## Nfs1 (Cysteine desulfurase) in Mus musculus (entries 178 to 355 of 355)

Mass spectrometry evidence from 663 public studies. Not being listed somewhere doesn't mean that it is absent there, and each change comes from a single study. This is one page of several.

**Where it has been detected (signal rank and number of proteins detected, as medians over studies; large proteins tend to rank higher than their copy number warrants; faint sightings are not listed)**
  gonadal white adipocytes; no. 2600 of 7600 (1 study)
  bone marrow-derived macrophages; no. 2400 of 6100 (9 studies, middle half 1700 to 2600)
  abscess interface (Mus musculus with Staphylococcus aureus); no. 1400 of 2200 (1 study)
  splenic red pulp macrophages; no. 2400 of 6400 (1 study)
  lung tumor; no. 2200 of 5000 (2 studies, 2000 to 2400)
  submandibular gland; no. 1900 of 3900 (1 study)
  MEF cells; no. 2200 of 5100 (1 study)
  glomerular endothelial cells; no. 2000 of 4000 (1 study)
  NIH-3T3 cells; no. 2200 of 4900 (5 studies, 2000 to 3500)
  thymus; no. 2800 of 7800 (3 studies, 1700 to 3500)
  corpus callosum; no. 2200 of 5100 (2 studies, 2100 to 2400)
  peritoneal mast cells; no. 2100 of 4700 (1 study)
  LLC cells; no. 2300 of 5500 (1 study)
  preMegE bone marrow progenitors; no. 2100 of 4200 (1 study)
  nucleus pulposus; no. 2100 of 4300 (1 study)
  small intestine; no. 2500 of 6000 (2 studies, 1400 to 3500)
  peritoneal exudate cells; no. 2200 of 4700 (1 study)
  colon; no. 2500 of 6100 (6 studies, 900 to 4000)
  sublingual gland; no. 2000 of 3900 (1 study)
  tibialis anterior muscle; no. 1600 of 2500 (2 studies, 1200 to 2000)
  osteoclasts; no. 1900 of 3400 (1 study)
  jejunum; no. 2700 of 6700 (2 studies, 2200 to 3200)
  N9 microglia; no. 2600 of 6300 (1 study)
  C2C12 cells; no. 2600 of 6100 (2 studies, 2000 to 3100)
  E0771 cells; no. 2600 of 6000 (1 study)
  pelvis; no. 2600 of 6100 (1 study)
  MH22a cells; no. 2700 of 6300 (1 study)
  Hoxb8 progenitor cells; no. 2300 of 4800 (1 study)
  mixed forebrain culture; no. 1900 of 3300 (1 study)
  BMA3.1A7 cells; no. 2500 of 5500 (1 study)
  intestine; no. 2900 of 7600 (3 studies, 1100 to 5000)
  liver sinusoidal endothelial cells; no. 2700 of 6500 (1 study)
  pericytes; no. 2400 of 5000 (1 study)
  cortical cultures; no. 2200 of 4200 (1 study)
  natural killer cells; no. 2300 of 4600 (2 studies)
  MutuDC cells; no. 2800 of 6400 (1 study)
  cortical astrocytes; no. 2800 of 6500 (1 study)
  Pfa1 cells; no. 2200 of 4100 (1 study)
  cortical neurons; no. 2600 of 5800 (6 studies, 1600 to 3500)
  blood myeloid cells; no. 2700 of 6000 (1 study)
  paw skin; no. 2900 of 6900 (2 studies, 2700 to 3100)
  cultured microglia; no. 2900 of 7000 (1 study)
  CGR8 cells; no. 2700 of 6000 (1 study)
  spinal cord; no. 2000 of 3300 (5 studies, 510 to 2200)
  hippocampal CA pyramidal cell layer; no. 2100 of 3800 (1 study)
  femur; no. 2800 of 6200 (1 study)
  cardiac outflow tract; no. 2800 of 6200 (1 study)
  embryonic fibroblasts; no. 2700 of 5900 (22 studies, middle half 2300 to 3200)
  NSC-34 cells; no. 2800 of 6300 (1 study)
  AML cells; no. 2700 of 5600 (1 study)
  aorta; no. 2400 of 4600 (2 studies, 2400 to 2500)
  ventral tegmental area; no. 2000 of 3200 (1 study)
  neural retina; no. 2900 of 6200 (2 studies, 2600 to 3200)
  activated B cells; no. 3200 of 7800 (2 studies, 2900 to 3600)
  forearm bone; no. 2900 of 6400 (1 study)
  cecum; no. 2400 of 4200 (1 study)
  sciatic nerve; no. 3000 of 6700 (4 studies, 1800 to 3200)
  Th17 cells; no. 2900 of 6000 (1 study)
  activated CD4+ T cells; no. 2600 of 4600 (2 studies, 2500 to 2600)
  macrophages; no. 2800 of 5500 (2 studies, 2400 to 3200)
  retina; no. 2700 of 5300 (6 studies, 1500 to 3500)
  posterior presomitic mesoderm; no. 3300 of 7400 (1 study)
  embryonic cerebral cortex; no. 3000 of 6200 (2 studies, 2700 to 3400)
  Paneth cells; no. 2600 of 4600 (1 study)
  Paneth cells (Mus musculus with Salmonella enterica); no. 2600 of 4600 (1 study)
  calvarial osteoblasts; no. 2700 of 4800 (1 study)
  CLU177 cells; no. 2500 of 4100 (1 study)
  cortical GFP-negative cells; no. 2700 of 4700 (1 study)
  Th2 cells; no. 3400 of 7200 (2 studies, 2900 to 3800)
  muscle stem cells; no. 3100 of 5900 (2 studies, 2600 to 3600)
  spleen T cells; no. 2300 of 3300 (1 study)
  cortical cultures (Mus musculus with Human alphaherpesvirus 1); no. 2600 of 4100 (1 study)
  Hoxb8-derived neutrophils; no. 2500 of 3900 (1 study)
  calvaria; no. 2800 of 4600 (1 study)
  anterior presomitic mesoderm; no. 3600 of 7500 (1 study)
  head; no. 3100 of 5800 (1 study)
  neuroblastoma tumor; no. 3800 of 8200 (2 studies, 2500 to 5000)
  somites; no. 3600 of 7500 (1 study)
  bone marrow monocytes; no. 2700 of 4100 (1 study)
  embryonic stem cells; no. 3200 of 5600 (17 studies, middle half 2700 to 3300)
  pancreatic cancer cells; no. 3600 of 7100 (1 study)
  gastruloids; no. 3100 of 5000 (1 study)
  Hepa 1-6 cells; no. 3800 of 7800 (1 study)
  cytotoxic T cells; no. 3600 of 6600 (5 studies, 2900 to 3900)
  bone marrow pro/pre-B cells; no. 2800 of 4200 (1 study)
  spinal cord neural stem cells; no. 3400 of 5400 (1 study)
  pancreatic epithelial cells; no. 3400 of 5400 (1 study)
  pluripotent stem cells; no. 3800 of 7000 (1 study)
  skin fibroblasts; no. 3700 of 5400 (1 study)
  embryo head; no. 4700 of 7400 (1 study)

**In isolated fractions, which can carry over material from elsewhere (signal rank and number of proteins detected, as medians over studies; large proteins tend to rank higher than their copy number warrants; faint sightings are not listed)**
  kidney, mitochondria; no. 220 of 1600 (1 study)
  mesothelial cells, membranes; no. 470 of 6000 (1 study)
  heart left ventricle, soluble fraction; no. 380 of 3800 (1 study)
  skeletal muscle, mitochondria; no. 210 of 1000 (1 study)
  heart, mitochondria; no. 280 of 1300 (5 studies, 210 to 360)
  heart, decellularized extracellular matrix; no. 440 of 2600 (1 study)
  kidney, nuclear extract; no. 740 of 7200 (1 study)
  brown adipose tissue, mitochondria; no. 360 of 1500 (3 studies, 250 to 560)
  brown adipocytes, mitochondria; no. 550 of 3200 (1 study)
  brain, mitochondria; no. 490 of 2400 (3 studies, 380 to 640)
  liver, mitochondria; no. 460 of 2000 (2 studies, 350 to 580)
  kidney tubular epithelial cells, mitochondria; no. 380 of 1400 (1 study)
  heart, membranes; no. 920 of 4900 (1 study)
  liver, nuclear extract; no. 1100 of 6500 (1 study)
  striatum synaptosomes, synaptosomes; no. 700 of 2500 (1 study)
  liver, cytoplasm; no. 1200 of 6600 (1 study)
  cerebral cortex, synaptoneurosomes; no. 1400 of 8600 (1 study)
  prefrontal cortex, synaptic membranes; no. 850 of 3100 (1 study)
  small intestinal epithelial cells, membranes; no. 1200 of 6400 (1 study)
  bone marrow, membranes; no. 1600 of 8500 (1 study)
  brain, synaptoneurosomes; no. 1200 of 4300 (1 study)
  cerebral cortex, synaptosomes; no. 1500 of 6400 (2 studies, 1200 to 1700)
  brain, membranes; no. 1300 of 4600 (1 study)
  hippocampus, synaptosomes; no. 1400 of 5000 (3 studies, 850 to 1600)
  gastrocnemius muscle, soluble fraction; no. 1300 of 4300 (1 study)
  brain microvessels, microvascular fragments; no. 2200 of 9100 (1 study)
  striatum, synaptosomes; no. 2100 of 7800 (1 study)
  lung, nuclear extract; no. 2200 of 7400 (1 study)

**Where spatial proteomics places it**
  mitochondrion; cortical neurons, liver, E14TG2a cells, RAW264.7 cells

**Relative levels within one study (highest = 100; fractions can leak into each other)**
  right ventricle 100, left ventricle 93, right atrium 43, left atrium 43
  kidney 100, liver 58, brain 51
  kidney 100, lung 20, spleen 10, thymus 6
  BV-2 cells 100, microglia 52, cultured microglia 40
  kidney 100, liver 66, brain 50
  heart 100, kidney 55, brain 42, skeletal muscle 31, down to small intestine 17
  dorsal spinal cord 100, dorsal root ganglion 85, paw skin 49, sciatic nerve 40
  fractions of 4T1 cells: blebbisomes 100, motile vesicles 37, 2800 g pellet 30, large extracellular vesicles 12

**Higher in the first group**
  biceps femoris muscle of young mice; voluntary wheel running vs sedentary, female mice at ZT4: 1.5× (n=3)
  brain of C57BL/6J mice; 4 weeks vs 1 week of age: 2.2× (n=9)
  mouse embryonic fibroblasts and early iPSC colonies during reprogramming with Yamanaka factors; CYLD-deficient vs wild-type, day 3 of reprogramming: 2× (n=3)
  mouse embryonic fibroblasts and early iPSC colonies during reprogramming with Yamanaka factors; CYLD-deficient vs wild-type, day 4 of reprogramming: 1.6× (n=3)
  mouse embryonic fibroblasts and early iPSC colonies during reprogramming with Yamanaka factors; day 3 vs day 0 of reprogramming, wild-type: 1.6× (n=3)
  mouse embryonic fibroblasts and early iPSC colonies during reprogramming with Yamanaka factors; day 3 vs day 0 of reprogramming, CYLD-deficient: 1.7× (n=3)
  kidney of C57BL/6J mice; 4 weeks vs 1 week of age: 2.6× (n=10)
  liver of C57BL/6J mice; 4 weeks vs 1 week of age: 1.6× (n=10)
  liver of mice; liver-specific Lonp1 knockout vs wild type: 1.7× (n=3)
  oocytes isolated from mouse ovaries; postnatal day 15 vs day 10: 2.1× (n=6)
  primary hepatocytes isolated from liver of adult male C57BL/6NTac mice and 2D-cultured vs liver of adult male C57BL/6NTac mice; 24 h 2D culture of primary hepatocytes vs whole liver: 2× (n=8)
  subcutaneous white adipose tissue of male C57BL/6J mice; cold (5 °C) vs thermoneutral (30 °C), 3 weeks: 1.9× (n=5)

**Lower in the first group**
  primary B cells from mouse lymph nodes; activated vs naive: 1.5× (n=3)
  blastocysts from C57BL/6J female x PWK/PhJ male mice, cultured in vitro from 8-cell embryos vs full-grown oocytes of C57BL/6J female mice; blastocyst vs full-grown oocyte: 2.8× (n=2)
  EpCAM+ colonic epithelial cells sorted from distal colon of C57BL/6 mice; wild-type C. rodentium-attached cells (6 dpi) vs uninfected: 1.4× (n=3)
  in vitro activated cytotoxic T lymphocytes from mouse, maintained in IL-2; Usp30 knockout vs wild type, IL-2 maintained: 5× (n=4)
  in vitro activated cytotoxic T lymphocytes from mouse, maintained in IL-2; Usp30 knockout vs wild type, both restimulated with anti-CD3 for 4.5 h: 2.9× (n=4)
  in vitro activated cytotoxic T lymphocytes from mouse, maintained in IL-2; Usp30 knockout vs wild type, both restimulated with anti-CD3 for 4.5 h plus cycloheximide: 5.4× (n=4)
  in vitro activated cytotoxic T lymphocytes from mouse, maintained in IL-2; cycloheximide vs none, during 4.5 h anti-CD3 restimulation, Usp30 knockout: 1.8× (n=4)
  Percoll-purified mitochondria from hearts of mice; Mterf4 knockout vs control: 1.8× (n=4)
  Percoll-purified mitochondria from hearts of mice; Lrpprc knockout vs control: 1.5× (n=3)
  immortalized bone-marrow-derived macrophages from mice; extracellular Kdo2-lipid A (1 ng/mL, 24 h) vs untreated: 3.3× (n=3)
  immortalized bone-marrow-derived macrophages from mice; Pam3CSK4 priming then transfected lipid IVa vs untreated: 19× (n=3)
  intestinal epithelial cells isolated from the colon of mice; wild-type Citrobacter rodentium infection vs uninfected: 1.3× (n=2)
  kidney of adult mice; unilateral ureteral obstruction vs sham operation: 60× (n=5)
  cultured primary mouse mast cells; IL-4 and IL-33 vs untreated: 1.6× (n=4)
  NIH3T3 mouse fibroblast stable clones expressing human Erk1; Erk1 R84H vs wild-type Erk1, day 3: 1.6× (n=3)
  right ventricle of mice; Pkp2 conditional knockout vs control: 1.5× (n=5)

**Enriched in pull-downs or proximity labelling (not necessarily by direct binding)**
  APEX2 proximity-labelling streptavidin pull-downs from mouse C2C12 myoblasts; Twinkle-APEX2 vs empty vector: quantified only in Twinkle-APEX2 (n=3)
  APEX2 proximity-labelling streptavidin pull-downs from mouse C2C12 myoblasts; Twinkle-K320E-APEX2 vs empty vector: quantified only in K320E-APEX2 (n=3)
  EU-RNA click-chemistry pull-downs from mouse embryonic stem cells; EU-labelled vs no-EU control, 0 h of NANOG degradation: quantified only in EU 0 h (n=3)
  anti-FLAG pull-downs from hearts of adult mice; FLAG-MTFP1 pull-down vs wild type control pull-down: 2.2× (n=4)
  streptavidin enrichments from pieces of mouse liver incubated with clickable probes; probe 3aa-labelled enrichment vs no-probe control: 2× (n=6)
  streptavidin pull-downs of biotinylated proteins from mouse RAW264.7 macrophage cells expressing TurboID; TurboID-TTP pull-down vs TurboID alone, both after epoxomicin for 4 h: 2.2× (n=3)

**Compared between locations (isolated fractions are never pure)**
  extracellular vesicles from mouse 4T1 breast cancer cells; MoVes vs large EVs: 2.6× higher (n=3)
  Mus musculus mitochondria; heart vs brown adipose tissue: 1.7× higher (n=5)
  Mus musculus; kidney vs brain: 1.9× higher (n=2)
  Mus musculus; kidney vs brain: 2× higher (n=2)
  Mus musculus nuclear extract; kidney vs liver, ZT4: 1.7× higher (n=3)
  Mus musculus nuclear extract; kidney vs liver, ZT7: 2.7× higher (n=3)
  Mus musculus; abscess vs cortex, 4 days post infection: quantified only in Cortex 4 dpi (n=3)
  heart tissue of mice; left atrium vs left ventricle: 2.1× lower (n=3)
  Mus musculus; liver vs brain: 1.3× higher (n=2)
  Mus musculus; lung vs kidney: 5.8× lower (n=3)
  Mus musculus nuclear extract; lung vs liver, ZT10: 3.4× lower (n=3)
  Mus musculus; mesangial cells vs endothelial cells: 1.7× higher (n=5)
  Mus musculus; podocytes vs endothelial cells: 1.5× higher (n=5)
  Mus musculus; outer nuclear layer vs photoreceptor segments, in control mice: 12× lower (n=6)
  heart tissue of mice; right atrium vs right ventricle: 2.2× lower (n=3)
  Mus musculus; thymus vs spleen: 1.9× lower (n=3)

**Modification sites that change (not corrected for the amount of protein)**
  Y230 phosphotyrosine (Q9Z1J3): mouse NMuMG mammary epithelial cells stably expressing the indicated construct; Fgfr2 lacking exon 18 vs full-length Fgfr2: 1.7× higher (n=3)